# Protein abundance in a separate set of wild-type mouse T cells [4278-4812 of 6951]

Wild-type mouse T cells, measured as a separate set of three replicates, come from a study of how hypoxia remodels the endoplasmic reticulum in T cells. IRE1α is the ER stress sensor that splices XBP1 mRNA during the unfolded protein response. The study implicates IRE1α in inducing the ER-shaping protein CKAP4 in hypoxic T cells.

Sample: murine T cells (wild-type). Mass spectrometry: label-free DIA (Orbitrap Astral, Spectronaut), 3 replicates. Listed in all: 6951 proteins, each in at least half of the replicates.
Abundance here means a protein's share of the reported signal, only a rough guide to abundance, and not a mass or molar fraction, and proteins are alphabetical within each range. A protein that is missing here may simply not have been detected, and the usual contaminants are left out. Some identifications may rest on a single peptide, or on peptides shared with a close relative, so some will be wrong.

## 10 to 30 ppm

| gene name | protein name |
| --- | --- |
| Aamdc | Mth938 domain-containing protein |
| Aar2 | Protein AAR2 homolog |
| Abca7 | ATP-binding cassette sub-family A member 7 |
| Abhd5 | 1-acylglycerol-3-phosphate O-acyltransferase ABHD5 |
| Abtb2 | Ankyrin repeat and BTB/POZ domain-containing protein 2 |
| Acadsb | Short/branched chain specific acyl-CoA dehydrogenase, mitochondrial |
| Acd | Adrenocortical dysplasia protein |
| Acss1 | Acetyl-coenzyme A synthetase 2-like, mitochondrial |
| Actr8 | Actin-related protein 8 |
| Adar | Double-stranded RNA-specific adenosine deaminase |
| Adat3 | Probable inactive tRNA-specific adenosine deaminase-like protein 3 |
| Afmid | Kynurenine formamidase |
| Agk | Acylglycerol kinase, mitochondrial |
| Agpat4 | 1-acyl-sn-glycerol-3-phosphate acyltransferase delta |
| Ahctf1 | Protein ELYS |
| Ahsa2 | Activator of 90 kDa heat shock protein ATPase homolog 2 |
| Airim | AFG2-interacting ribosome maturation factor |
| Akr1b7 | Aldo-keto reductase family 1 member B7 |
| Akr1c18 | Aldo-keto reductase family 1 member C18 |
| Alg9 | Alpha-1,2-mannosyltransferase ALG9 |
| Anapc16 | Anaphase-promoting complex subunit 16 |
| Ankrd10 | Ankyrin repeat domain-containing protein 10 |
| Ankrd52 | Serine/threonine-protein phosphatase 6 regulatory ankyrin repeat subunit C |
| Ano6 | Anoctamin-6 |
| Ap5z1 | AP-5 complex subunit zeta-1 |
| Apmap | Adipocyte plasma membrane-associated protein |
| Arb2a | Cotranscriptional regulator ARB2A |
| Arfip2 | Arfaptin-2 |
| Arfrp1 | ADP-ribosylation factor-related protein 1 |
| Arhgap12 | Rho GTPase-activating protein 12 |
| Arid5a | AT-rich interactive domain-containing protein 5A |
| Armh3 | Armadillo-like helical domain-containing protein 3 |
| Arrdc1 | Arrestin domain-containing protein 1 |
| Arsb | Arylsulfatase B |
| Ascc2 | Activating signal cointegrator 1 complex subunit 2 |
| Asf1a | Histone chaperone ASF1A |
| Asph | Aspartyl/asparaginyl beta-hydroxylase |
| Atad2 | ATPase family AAA domain-containing protein 2 |
| Atf2 | Cyclic AMP-dependent transcription factor ATF-2 |
| Atl2 | Atlastin-2 |
| Atn1 | Atrophin-1 |
| Atp2c1 | Calcium-transporting ATPase type 2C member 1 |
| Atp5mk | ATP synthase F(0) complex subunit k, mitochondrial |
| Atpaf1 | ATP synthase mitochondrial F1 complex assembly factor 1 |
| Atr | Serine/threonine-protein kinase ATR |
| Avl9 | Late secretory pathway protein AVL9 homolog |
| B3galt6 | Beta-1,3-galactosyltransferase 6 |
| B3gat3 | Galactosylgalactosylxylosylprotein 3-beta-glucuronosyltransferase 3 |
| Bard1 | BRCA1-associated RING domain protein 1 |
| Batf3 | Basic leucine zipper transcriptional factor ATF-like 3 |
| Baz1b | Tyrosine-protein kinase BAZ1B |
| Bbc3 | Bcl-2-binding component 3 |
| Bbx | HMG box transcription factor BBX |
| Bcar1 | Breast cancer anti-estrogen resistance protein 1 |
| Bckdk | Branched-chain alpha-ketoacid dehydrogenase kinase |
| Bcl7a | B-cell CLL/lymphoma 7 protein family member A |
| Bclaf3 | BCLAF1 and THRAP3 family member 3 |
| Bcor | BCL-6 corepressor |
| Bhlhe40 | Class E basic helix-loop-helix protein 40 |
| Birc2 | Baculoviral IAP repeat-containing protein 2 |
| Bltp3b | Bridge-like lipid transfer protein family member 3B |
| Borcs7 | BLOC-1-related complex subunit 7 |
| Bpnt2 | Golgi-resident adenosine 3',5'-bisphosphate 3'-phosphatase |
| Brap | BRCA1-associated protein |
| Brat1 | Integrator complex assembly factor BRAT1 |
| Brd3 | Bromodomain-containing protein 3 |
| Bspry | B box and SPRY domain-containing protein |
| Ca5b | Carbonic anhydrase 5B, mitochondrial |
| Cant1 | Soluble calcium-activated nucleotidase 1 |
| Casp8ap2 | CASP8-associated protein 2 |
| Castor1 | Cytosolic arginine sensor for mTORC1 subunit 1 |
| Ccdc92 | Coiled-coil domain-containing protein 92 |
| Ccdc97 | Coiled-coil domain-containing protein 97 |
| Ccm2 | Cerebral cavernous malformations protein 2 homolog |
| Ccnl1 | Cyclin-L1 |
| Cd28 | T-cell-specific surface glycoprotein CD28 |
| Cd6 | T-cell differentiation antigen CD6 |
| Cd8a | T-cell surface glycoprotein CD8 alpha chain |
| Cdc45 | Cell division control protein 45 homolog |
| Cdk7 | Cyclin-dependent kinase 7 |
| Cdkn2c | Cyclin-dependent kinase 4 inhibitor C |
| Cdkn2d | Cyclin-dependent kinase 4 inhibitor D |
| Cenpa | Histone H3-like centromeric protein A |
| Cep170b | Centrosomal protein of 170 kDa protein B |
| Cep43 | Centrosomal protein 43 |
| Cep72 | Centrosomal protein of 72 kDa |
| Cep85 | Centrosomal protein of 85 kDa |
| Cers2 | Ceramide synthase 2 |
| Cers5 | Ceramide synthase 5 |
| Cetn3 | Centrin-3 |
| Cfap298 | Cilia- and flagella-associated protein 298 |
| Chid1 | Chitinase domain-containing protein 1 |
| Chmp7 | Charged multivesicular body protein 7 |
| Chp1 | Calcineurin B homologous protein 1 |
| Chst12 | Carbohydrate sulfotransferase 12 |
| Churc1 | Protein Churchill |
| Cic | Protein capicua homolog |
| Ckap2 | Cytoskeleton-associated protein 2 |
| Clec2d | C-type lectin domain family 2 member D |
| Clk1 | Dual specificity protein kinase CLK1 |
| Clk4 | Dual specificity protein kinase CLK4 |
| Clptm1 | Putative lipid scramblase CLPTM1 |
| Cmc1 | COX assembly mitochondrial protein homolog |
| Cmip | C-Maf-inducing protein |
| Cnot8 | CCR4-NOT transcription complex subunit 8 |
| Coa3 | Cytochrome c oxidase assembly factor 3 homolog, mitochondrial |
| Coa6 | Cytochrome c oxidase assembly factor 6 homolog |
| Col1a2 | Collagen alpha-2(I) chain |
| Coq5 | 2-methoxy-6-polyprenyl-1,4-benzoquinol methylase, mitochondrial |
| Cox15 | Heme A synthase COX15 |
| Cpt1a | Carnitine O-palmitoyltransferase 1, liver isoform |
| Crip2 | Cysteine-rich protein 2 |
| Crtc3 | CREB-regulated transcription coactivator 3 |
| Cryl1 | Lambda-crystallin homolog |
| Csnk1g1 | Casein kinase I isoform gamma-1 |
| Cyp20a1 | Cytochrome P450 20A1 |
| D17h6s53e | Uncharacterized protein C6orf47 homolog |
| Dalrd3 | DALR anticodon-binding domain-containing protein 3 |
| Dcaf11 | DDB1- and CUL4-associated factor 11 |
| Dcaf5 | DDB1- and CUL4-associated factor 5 |
| Ddhd2 | Triacylglycerol hydrolase DDHD2 |
| Ddx24 | ATP-dependent RNA helicase DDX24 |
| Ddx59 | Probable ATP-dependent RNA helicase DDX59 |
| Decr2 | Peroxisomal 2,4-dienoyl-CoA reductase [(3E)-enoyl-CoA-producing] |
| Dennd1c | DENN domain-containing protein 1C |
| Dennd3 | DENN domain-containing protein 3 |
| Dgkh | Diacylglycerol kinase eta |
| Dhrs13 | Dehydrogenase/reductase SDR family member 13 |
| Diaph3 | Protein diaphanous homolog 3 |
| Dmxl1 | DmX-like protein 1 |
| Dnaaf2 | Protein kintoun |
| Dnajc1 | DnaJ homolog subfamily C member 1 |
| Dnajc19 | Mitochondrial import inner membrane translocase subunit TIM14 |
| Dph6 | Diphthine--ammonia ligase |
| Dsn1 | Kinetochore-associated protein DSN1 homolog |
| Ect2 | Protein ECT2 |
| Eef1akmt2 | EEF1A lysine methyltransferase 2 |
| Elof1 | Transcription elongation factor 1 homolog |
| Emc10 | ER membrane protein complex subunit 10 |
| Engase | Cytosolic endo-beta-N-acetylglucosaminidase |
| Eno2 | Gamma-enolase |
| Epg5 | Ectopic P granules protein 5 homolog |
| Ergic2 | Endoplasmic reticulum-Golgi intermediate compartment protein 2 |
| Ergic3 | Endoplasmic reticulum-Golgi intermediate compartment protein 3 |
| Ermp1 | Endoplasmic reticulum metallopeptidase 1 |
| Esco2 | N-acetyltransferase ESCO2 |
| Etnk1 | Ethanolamine kinase 1 |
| Faah | Fatty-acid amide hydrolase 1 |
| Fahd2a | Oxaloacetate tautomerase Fahd2a, mitochondrial |
| Fam117b | Protein FAM117B |
| Fam177a1 | Protein FAM177A1 |
| Fam3a | Protein FAM3A |
| Fancd2 | Fanconi anemia group D2 protein homolog |
| Farp1 | FERM, ARHGEF and pleckstrin domain-containing protein 1 |
| Fastkd2 | FAST kinase domain-containing protein 2, mitochondrial |
| Fbxo33 | F-box only protein 33 |
| Fbxo7 | F-box only protein 7 |
| Fhl2 | Four and a half LIM domains protein 2 |
| Fibp | Acidic fibroblast growth factor intracellular-binding protein |
| Fkbp11 | Peptidyl-prolyl cis-trans isomerase FKBP11 |
| Flywch1 | FLYWCH-type zinc finger-containing protein 1 |
| Fmc1 | Protein FMC1 homolog |
| Fn3krp | Ketosamine-3-kinase |
| Fra10ac1 | Protein FRA10AC1 homolog |
| Fsaf1 | 40S small subunit processome assembly factor 1 |
| Fth1 | Ferritin heavy chain |
| Ftl1 | Ferritin light chain 1 |
| Fuca1 | Tissue alpha-L-fucosidase |
| G6pc3 | Glucose-6-phosphatase 3 |
| Gabarap | Gamma-aminobutyric acid receptor-associated protein |
| Gan | Gigaxonin |
| Gatm | Glycine amidinotransferase, mitochondrial |
| Gcc2 | GRIP and coiled-coil domain-containing protein 2 |
| Gcdh | Glutaryl-CoA dehydrogenase, mitochondrial |
| Gcfc2 | Intron Large complex component GCFC2 |
| Gemin6 | Gem-associated protein 6 |
| Gfm2 | Ribosome-releasing factor 2, mitochondrial |
| Gigyf1 | GRB10-interacting GYF protein 1 |
| Glmp | Glycosylated lysosomal membrane protein |
| Gnpat | Dihydroxyacetone phosphate acyltransferase |
| Golph3l | Golgi phosphoprotein 3-like |
| Gopc | Golgi-associated PDZ and coiled-coil motif-containing protein |
| Gosr2 | Golgi SNAP receptor complex member 2 |
| Gpn3 | GPN-loop GTPase 3 |
| Gpt2 | Alanine aminotransferase 2 |
| Grsf1 | G-rich sequence factor 1 |
| Gse1 | Genetic suppressor element 1 |
| Gstm1 | Glutathione S-transferase Mu 1 |
| Gzmd | Granzyme D |
| H2bc14 | Histone H2B type 1-M |
| Haghl | Hydroxyacylglutathione hydrolase-like protein |
| Haus7 | HAUS augmin-like complex subunit 7 |
| Havcr2 | Hepatitis A virus cellular receptor 2 homolog |
| Hdac5 | Histone deacetylase 5 |
| Hdgfl3 | Hepatoma-derived growth factor-related protein 3 |
| Herc2 | E3 ubiquitin-protein ligase HERC2 |
| Hif1an | Hypoxia-inducible factor 1-alpha inhibitor |
| Hira | Protein HIRA |
| Homer1 | Homer protein homolog 1 |
| Hps6 | BLOC-2 complex member HPS6 |
| Hpse | Heparanase |
| Hs1bp3 | HCLS1-binding protein 3 |
| Hs2st1 | Heparan sulfate 2-O-sulfotransferase 1 |
| Hsd17b7 | 3-keto-steroid reductase/17-beta-hydroxysteroid dehydrogenase 7 |
| Hspa13 | Heat shock 70 kDa protein 13 |
| Ifrd2 | Interferon-related developmental regulator 2 |
| Il1r2 | Interleukin-1 receptor type 2 |
| Ino80c | INO80 complex subunit C |
| Ints7 | Integrator complex subunit 7 |
| Itga3 | Integrin alpha-3 |
| Jagn1 | Protein jagunal homolog 1 |
| Kansl3 | KAT8 regulatory NSL complex subunit 3 |
| Kat6a | Histone acetyltransferase KAT6A |
| Kat8 | Histone acetyltransferase KAT8 |
| Katnal1 | Katanin p60 ATPase-containing subunit A-like 1 |
| Kctd12 | BTB/POZ domain-containing protein KCTD12 |
| Kctd5 | BTB/POZ domain-containing protein KCTD5 |
| Kdm2b | Lysine-specific demethylase 2B |
| Kdsr | 3-ketodihydrosphingosine reductase |
| Kif14 | Kinesin-like protein KIF14 |
| Kif18b | Kinesin-like protein KIF18B |
| Kif23 | Kinesin-like protein KIF23 |
| Klrd1 | Natural killer cells antigen CD94 |
| Kmt2b | Histone-lysine N-methyltransferase 2B |
| Lamp1 | Lysosome-associated membrane glycoprotein 1 |
| Lclat1 | Lysocardiolipin acyltransferase 1 |
| Lias | Lipoyl synthase, mitochondrial |
| Lig3 | DNA ligase 3 |
| Llgl1 | Lethal(2) giant larvae protein homolog 1 |
| Lnx2 | Ligand of Numb protein X 2 |
| Lpin1 | Phosphatidate phosphatase LPIN1 |
| Lrrc41 | Leucine-rich repeat-containing protein 41 |
| Lztfl1 | Leucine zipper transcription factor-like protein 1 |
| Man1a2 | Mannosyl-oligosaccharide 1,2-alpha-mannosidase IB |
| Map3k3 | Mitogen-activated protein kinase kinase kinase 3 |
| Map3k7 | Mitogen-activated protein kinase kinase kinase 7 |
| Map6 | Microtubule-associated protein 6 |
| Mapk7 | Mitogen-activated protein kinase 7 |
| Mapre3 | Microtubule-associated protein RP/EB family member 3 |
| Mars2 | Methionine--tRNA ligase, mitochondrial |
| Mastl | Serine/threonine-protein kinase greatwall |
| Mbd1 | Methyl-CpG-binding domain protein 1 |
| Mboat7 | Membrane-bound acylglycerophosphatidylinositol O-acyltransferase MBOAT7 |
| Mccc2 | Methylcrotonoyl-CoA carboxylase beta chain, mitochondrial |
| Mcfd2 | Multiple coagulation factor deficiency protein 2 homolog |
| Meak7 | MTOR-associated protein MEAK7 |
| Med1 | Mediator of RNA polymerase II transcription subunit 1 |
| Med12 | Mediator of RNA polymerase II transcription subunit 12 |
| Med18 | Mediator of RNA polymerase II transcription subunit 18 |
| Med28 | Mediator of RNA polymerase II transcription subunit 28 |
| Med6 | Mediator of RNA polymerase II transcription subunit 6 |
| Men1 | Menin |
| Mettl6 | tRNA N(3)-cytidine methyltransferase METTL6 |
| Mfsd10 | Major facilitator superfamily domain-containing protein 10 |
| Mgat2 | Alpha-1,6-mannosyl-glycoprotein 2-beta-N-acetylglucosaminyltransferase |
| Mib1 | E3 ubiquitin-protein ligase MIB1 |
| Mien1 | Migration and invasion enhancer 1 |
| Mindy1 | Ubiquitin carboxyl-terminal hydrolase MINDY-1 |
| Mios | GATOR2 complex protein MIOS |
| Mipep | Mitochondrial intermediate peptidase |
| Mis12 | Protein MIS12 homolog |
| Mis18a | Protein Mis18-alpha |
| Mlst8 | Target of rapamycin complex subunit LST8 |
| Mmut | Methylmalonyl-CoA mutase, mitochondrial |
| Mnt | Max-binding protein MNT |
| Morf4l2 | Mortality factor 4-like protein 2 |
| Mpdu1 | Mannose-P-dolichol utilization defect 1 protein |
| Mprip | Myosin phosphatase Rho-interacting protein |
| Mrpl1 | Large ribosomal subunit protein uL1m |
| Mrpl19 | Large ribosomal subunit protein bL19m |
| Mrpl21 | Large ribosomal subunit protein bL21m |
| Mrpl23 | Large ribosomal subunit protein uL23m |
| Mrpl38 | Large ribosomal subunit protein mL38 |
| Mrpl41 | Large ribosomal subunit protein mL41 |
| Mrpl45 | Large ribosomal subunit protein mL45 |
| Mrpl47 | Large ribosomal subunit protein uL29m |
| Mrps15 | Small ribosomal subunit protein uS15m |
| Mrps17 | Small ribosomal subunit protein uS17m |
| Mrps18b | Small ribosomal subunit protein mS40 |
| Mrps2 | Small ribosomal subunit protein uS2m |
| Mrps24 | Small ribosomal subunit protein uS3m |
| Mrps30 | Large ribosomal subunit protein mL65 |
| Mrps33 | Small ribosomal subunit protein mS33 |
| Mrps34 | Small ribosomal subunit protein mS34 |
| Mrrf | Ribosome-recycling factor, mitochondrial |
| Mrtfa | Myocardin-related transcription factor A |
| Msh3 | DNA mismatch repair protein Msh3 |
| Mtfr1l | Mitochondrial fission regulator 1-like |
| Mtmr3 | Phosphatidylinositol-3,5-bisphosphate 3-phosphatase MTMR3 |
| Mtmr9 | Myotubularin-related protein 9 |
| Mtr | Methionine synthase |
| Mtrr | Methionine synthase reductase |
| Mutyh | Adenine DNA glycosylase |
| Mzt1 | Mitotic-spindle organizing protein 1 |
| Nab1 | NGFI-A-binding protein 1 |
| Nadk | NAD kinase |
| Nck2 | Cytoplasmic protein NCK2 |
| Ncstn | Nicastrin |
| Ndufa13 | NADH dehydrogenase [ubiquinone] 1 alpha subcomplex subunit 13 |
| Ndufa7 | NADH dehydrogenase [ubiquinone] 1 alpha subcomplex subunit 7 |
| Ndufaf7 | Protein arginine methyltransferase NDUFAF7, mitochondrial |
| Ndufb10 | NADH dehydrogenase [ubiquinone] 1 beta subcomplex subunit 10 |
| Ndufb11 | NADH dehydrogenase [ubiquinone] 1 beta subcomplex subunit 11, mitochondrial |
| Ndufb3 | NADH dehydrogenase [ubiquinone] 1 beta subcomplex subunit 3 |
| Ndufb4 | NADH dehydrogenase [ubiquinone] 1 beta subcomplex subunit 4 |
| Ndufb8 | NADH dehydrogenase [ubiquinone] 1 beta subcomplex subunit 8, mitochondrial |
| Nek1 | Serine/threonine-protein kinase Nek1 |
| Nfil3 | Nuclear factor interleukin-3-regulated protein |
| Nfx1 | Transcriptional repressor NF-X1 |
| Nme7 | Nucleoside diphosphate kinase homolog 7 |
| Nosip | Nitric oxide synthase-interacting protein |
| Notch1 | Neurogenic locus notch homolog protein 1 |
| Npc2 | NPC intracellular cholesterol transporter 2 |
| Nr2c2ap | Nuclear receptor 2C2-associated protein |
| Nrm | Nurim |
| Nsmce2 | E3 SUMO-protein ligase NSE2 |
| Nsun6 | tRNA (cytosine(72)-C(5))-methyltransferase NSUN6 |
| Obi1 | ORC ubiquitin ligase 1 |
| Orc5 | Origin recognition complex subunit 5 |
| Osbpl11 | Oxysterol-binding protein-related protein 11 |
| Osbpl2 | Oxysterol-binding protein-related protein 2 |
| Osbpl9 | Oxysterol-binding protein-related protein 9 |
| Ovca2 | Esterase OVCA2 |
| Oxld1 | Oxidoreductase-like domain-containing protein 1 |
| P01851 | T-cell receptor beta-2 chain C region |
| Pag1 | Phosphoprotein associated with glycosphingolipid-enriched microdomains 1 |
| Pan3 | PAN2-PAN3 deadenylation complex subunit Pan3 |
| Papss2 | Bifunctional 3'-phosphoadenosine 5'-phosphosulfate synthase 2 |
| Parp3 | Protein mono-ADP-ribosyltransferase PARP3 |
| Paxx | Protein PAXX |
| Pcmtd2 | Protein-L-isoaspartate O-methyltransferase domain-containing protein 2 |
| Pcyox1l | Prenylcysteine oxidase 1-like |
| Pdpr | Pyruvate dehydrogenase phosphatase regulatory subunit, mitochondrial |
| Pex6 | Peroxisomal ATPase PEX6 |
| Pfn2 | Profilin-2 |
| Pgm2l1 | Glucose 1,6-bisphosphate synthase |
| Phactr4 | Phosphatase and actin regulator 4 |
| Phf14 | PHD finger protein 14 |
| Phyh | Phytanoyl-CoA dioxygenase, peroxisomal |
| Pi4kb | Phosphatidylinositol 4-kinase beta |
| Pinx1 | PIN2/TERF1-interacting telomerase inhibitor 1 |
| Pisd | Phosphatidylserine decarboxylase proenzyme, mitochondrial |
| Plaat3 | Phospholipase A and acyltransferase 3 |
| Plcb3 | 1-phosphatidylinositol 4,5-bisphosphate phosphodiesterase beta-3 |
| Plgrkt | Plasminogen receptor (KT) |
| Pls1 | Plastin-1 |
| Poglut3 | Protein O-glucosyltransferase 3 |
| Pole | DNA polymerase epsilon catalytic subunit A |
| Polr1f | DNA-directed RNA polymerase I subunit RPA43 |
| Polr2k | DNA-directed RNA polymerases I, II, and III subunit RPABC4 |
| Pop7 | Ribonuclease P protein subunit p20 |
| Ppfia2 | Liprin-alpha-2 |
| Pphln1 | Periphilin-1 |
| Ppp6r2 | Serine/threonine-protein phosphatase 6 regulatory subunit 2 |
| Prkab1 | 5'-AMP-activated protein kinase subunit beta-1 |
| Prmt9 | Protein arginine N-methyltransferase 9 |
| Prpf39 | Pre-mRNA-processing factor 39 |
| Prrc2b | Protein PRRC2B |
| Pstk | L-seryl-tRNA(Sec) kinase |
| Pus3 | tRNA pseudouridine(38/39) synthase |
| Pyroxd1 | Pyridine nucleotide-disulfide oxidoreductase domain-containing protein 1 |
| Q3U6N9 | UPF0488 protein C8orf33 homolog |
| Q8VCE4 | Uncharacterized protein C9orf40 homolog |
| Q9CR55 | UPF0547 protein C16orf87 homolog |
| Q9D7E4 | UPF0449 protein C19orf25 homolog |
| Qsox2 | Sulfhydryl oxidase 2 |
| Rab11fip1 | Rab11 family-interacting protein 1 |
| Rab24 | Ras-related protein Rab-24 |
| Rab2b | Ras-related protein Rab-2B |
| Rap2b | Ras-related protein Rap-2b |
| Rbl2 | Retinoblastoma-like protein 2 |
| Rchy1 | RING finger and CHY zinc finger domain-containing protein 1 |
| Rell1 | RELT-like protein 1 |
| Rhof | Rho-related GTP-binding protein RhoF |
| Rhot1 | Mitochondrial Rho GTPase 1 |
| Rhot2 | Mitochondrial Rho GTPase 2 |
| Riok1 | Serine/threonine-protein kinase RIO1 |
| Riok2 | Serine/threonine-protein kinase RIO2 |
| Ripor2 | Rho family-interacting cell polarization regulator 2 |
| Rnaseh1 | Ribonuclease H1 |
| Rnasel | 2-5A-dependent ribonuclease |
| Rnf220 | E3 ubiquitin-protein ligase Rnf220 |
| Romo1 | Reactive oxygen species modulator 1 |
| rp9 | Retinitis pigmentosa 9 protein homolog |
| Rpp14 | Ribonuclease P protein subunit p14 |
| Rpp21 | Ribonuclease P protein subunit p21 |
| Rps6ka5 | Ribosomal protein S6 kinase alpha-5 |
| Rragc | Ras-related GTP-binding protein C |
| Rsl24d1 | Probable ribosome biogenesis protein RLP24 |
| Rufy3 | Protein RUFY3 |
| Rusc1 | AP-4 complex accessory subunit RUSC1 |
| Samd1 | Sterile alpha motif domain-containing protein 1 |
| Sass6 | Spindle assembly abnormal protein 6 homolog |
| Scnm1 | Sodium channel modifier 1 |
| Scrib | Protein scribble homolog |
| Sepsecs | O-phosphoseryl-tRNA(Sec) selenium transferase |
| Setd2 | Histone-lysine N-methyltransferase SETD2 |
| Setdb1 | Histone-lysine N-methyltransferase SETDB1 |
| Sfswap | Splicing factor, suppressor of white-apricot homolog |
| Sgpl1 | Sphingosine-1-phosphate lyase 1 |
| Sgpp1 | Sphingosine-1-phosphate phosphatase 1 |
| Sh3bp5l | SH3 domain-binding protein 5-like |
| Shc1 | SHC-transforming protein 1 |
| Shfl | Shiftless antiviral inhibitor of ribosomal frameshifting protein homolog |
| Shoc2 | Leucine-rich repeat protein SHOC-2 |
| Ska1 | SKA complex subunit 1 |
| Sla2 | Src-like-adapter 2 |
| Slc35e1 | Solute carrier family 35 member E1 |
| Slc44a2 | Choline transporter-like protein 2 |
| Smarcal1 | SWI/SNF-related matrix-associated actin-dependent regulator of chromatin subfamily A-like protein 1 |
| Smg5 | Nonsense-mediated mRNA decay factor SMG5 |
| Smg7 | Nonsense-mediated mRNA decay factor SMG7 |
| Smpd4 | Sphingomyelin phosphodiesterase 4 |
| Snap47 | Synaptosomal-associated protein 47 |
| Sntb2 | Beta-2-syntrophin |
| Snx17 | Sorting nexin-17 |
| Soat1 | Sterol O-acyltransferase 1 |
| Sos1 | Son of sevenless homolog 1 |
| Spag5 | Sperm-associated antigen 5 |
| Spast | Spastin |
| Spata13 | Spermatogenesis-associated protein 13 |
| Spta1 | Spectrin alpha chain, erythrocytic 1 |
| Sptlc2 | Serine palmitoyltransferase 2 |
| Stag1 | Cohesin subunit SA-1 |
| Stard10 | START domain-containing protein 10 |
| Stim1 | Stromal interaction molecule 1 |
| Stim2 | Stromal interaction molecule 2 |
| Stk11 | Serine/threonine-protein kinase STK11 |
| Stk3 | Serine/threonine-protein kinase 3 |
| Strbp | Spermatid perinuclear RNA-binding protein |
| Stx17 | Syntaxin-17 |
| Stx5 | Syntaxin-5 |
| Stx6 | Syntaxin-6 |
| Supt20h | Transcription factor SPT20 homolog |
| Supv3l1 | ATP-dependent RNA helicase SUPV3L1, mitochondrial |
| Sytl3 | Synaptotagmin-like protein 3 |
| Taf2 | Transcription initiation factor TFIID subunit 2 |
| Taf5l | TAF5-like RNA polymerase II p300/CBP-associated factor-associated factor 65 kDa subunit 5L |
| Taf6l | TAF6-like RNA polymerase II p300/CBP-associated factor-associated factor 65 kDa subunit 6L |
| Taf7 | Transcription initiation factor TFIID subunit 7 |
| Taf8 | Transcription initiation factor TFIID subunit 8 |
| Tamm41 | Phosphatidate cytidylyltransferase, mitochondrial |
| Taok3 | Serine/threonine-protein kinase TAO3 |
| Tarbp2 | RISC-loading complex subunit TARBP2 |
| Tbc1d10a | TBC1 domain family member 10A |
| Tbc1d22a | TBC1 domain family member 22A |
| Tbc1d5 | TBC1 domain family member 5 |
| Tbc1d8b | TBC1 domain family member 8B |
| Tbrg1 | Transforming growth factor beta regulator 1 |
| Tcf20 | Transcription factor 20 |
| Tcf25 | Ribosome quality control complex subunit TCF25 |
| Tdp1 | Tyrosyl-DNA phosphodiesterase 1 |
| Telo2 | Telomere length regulation protein TEL2 homolog |
| Terf2 | Telomeric repeat-binding factor 2 |
| Terf2ip | Telomeric repeat-binding factor 2-interacting protein 1 |
| Tex2 | Testis-expressed protein 2 |
| Tfb1m | Dimethyladenosine transferase 1, mitochondrial |
| Tfeb | Transcription factor EB |
| Tgs1 | Trimethylguanosine synthase |
| Thtpa | Thiamine-triphosphatase |
| Tjp1 | Tight junction protein 1 |
| Tle5 | TLE family member 5 |
| Tm9sf1 | Transmembrane 9 superfamily member 1 |
| Tma16 | Translation machinery-associated protein 16 |
| Tmem175 | Endosomal/lysosomal proton channel TMEM175 |
| Tmem30a | Cell cycle control protein 50A |
| Tmem87a | Transmembrane protein 87A |
| Tnfrsf1b | Tumor necrosis factor receptor superfamily member 1B |
| Tnks1bp1 | 182 kDa tankyrase-1-binding protein |
| Tor1b | Torsin-1B |
| Tor2a | Torsin-2A |
| Tprg1l | Tumor protein p63-regulated gene 1-like protein |
| Traf3ip2 | E3 ubiquitin ligase TRAF3IP2 |
| Trappc10 | Trafficking protein particle complex subunit 10 |
| Trex1 | Three-prime repair exonuclease 1 |
| Trim16 | Tripartite motif-containing protein 16 |
| Trim24 | Transcription intermediary factor 1-alpha |
| Trim32 | E3 ubiquitin-protein ligase TRIM32 |
| Triobp | TRIO and F-actin-binding protein |
| Trip10 | Cdc42-interacting protein 4 |
| Trmt10a | tRNA methyltransferase 10 homolog A |
| Trmt11 | tRNA (guanine(10)-N(2))-methyltransferase TRMT11 |
| Tsc22d3 | TSC22 domain family protein 3 |
| Tsen54 | tRNA-splicing endonuclease subunit Sen54 |
| Tsr2 | Pre-rRNA-processing protein TSR2 homolog |
| Tubb2b | Tubulin beta-2B chain |
| Txndc16 | Thioredoxin domain-containing protein 16 |
| Ubac1 | Ubiquitin-associated domain-containing protein 1 |
| Ubiad1 | UbiA prenyltransferase domain-containing protein 1 |
| Ubqln4 | Ubiquilin-4 |
| Uchl1 | Ubiquitin carboxyl-terminal hydrolase isozyme L1 |
| Uck1 | Uridine-cytidine kinase 1 |
| Uckl1 | Uridine-cytidine kinase-like 1 |
| Ugt1a9/Ugt1a7 | UDP-glucuronosyltransferase 1A9 |
| Ulk3 | Serine/threonine-protein kinase ULK3 |
| Uqcrb | Cytochrome b-c1 complex subunit 7 |
| Urb1 | Nucleolar pre-ribosomal-associated protein 1 |
| Usp16 | Ubiquitin carboxyl-terminal hydrolase 16 |
| Usp36 | Ubiquitin carboxyl-terminal hydrolase 36 |
| Uvrag | UV radiation resistance-associated protein |
| Vamp4 | Vesicle-associated membrane protein 4 |
| Vcpkmt | Protein N-lysine methyltransferase METTL21D |
| Vps33a | Vacuolar protein sorting-associated protein 33A |
| Vps37a | Vacuolar protein sorting-associated protein 37A |
| Vps50 | Syndetin |
| Vps53 | Vacuolar protein sorting-associated protein 53 homolog |
| Vps54 | Vacuolar protein sorting-associated protein 54 |
| Vrk3 | Serine/threonine-protein kinase VRK3 |
| Vsir | V-type immunoglobulin domain-containing suppressor of T-cell activation |
| Washc3 | WASH complex subunit 3 |
| Wbp2 | WW domain-binding protein 2 |
| Wbp4 | WW domain-binding protein 4 |
| Wdr48 | WD repeat-containing protein 48 |
| Wdr59 | GATOR2 complex protein WDR59 |
| Wdr89 | WD repeat-containing protein 89 |
| Wdsub1 | WD repeat, SAM and U-box domain-containing protein 1 |
| Wdtc1 | WD and tetratricopeptide repeats protein 1 |
| Wwp2 | NEDD4-like E3 ubiquitin-protein ligase WWP2 |
| Xiap | E3 ubiquitin-protein ligase XIAP |
| Xxylt1 | Xyloside xylosyltransferase 1 |
| Yap1 | Transcriptional coactivator YAP1 |
| Yeats4 | YEATS domain-containing protein 4 |
| Zbtb1 | Zinc finger and BTB domain-containing protein 1 |
| Zc3hav1l | Zinc finger CCCH-type antiviral protein 1-like |
| Zcchc9 | Zinc finger CCHC domain-containing protein 9 |
| Zcrb1 | Zinc finger CCHC-type and RNA-binding motif-containing protein 1 |
| Zfand1 | AN1-type zinc finger protein 1 |
| Zfp36l2 | mRNA decay activator protein ZFP36L2 |
| Zfp91 | E3 ubiquitin-protein ligase ZFP91 |
| Zftraf1 | Zinc finger TRAF-type-containing protein 1 |
| Zmiz2 | Zinc finger MIZ domain-containing protein 2 |
| Zmym2 | Zinc finger MYM-type protein 2 |
| Znf148 | Zinc finger protein 148 |
| Znf609 | Zinc finger protein 609 |
| Zyg11b | Protein zyg-11 homolog B |